**DG O-17:1_20:1**

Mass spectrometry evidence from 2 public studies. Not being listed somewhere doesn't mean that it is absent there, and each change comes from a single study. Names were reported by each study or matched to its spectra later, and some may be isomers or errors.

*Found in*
- ear skin (Mus musculus) — 1 study
- mPDAC1 cells (Mus musculus) — 1 study
- pancreatic cancer cells (Mus musculus) — 1 study

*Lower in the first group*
- alpha-eleostearic acid (50 uM, 24 h) vs vehicle, in RPMI — mouse pancreatic ductal adenocarcinoma mPDAC1 cells cultured in RPMI — 8.1× (n=3)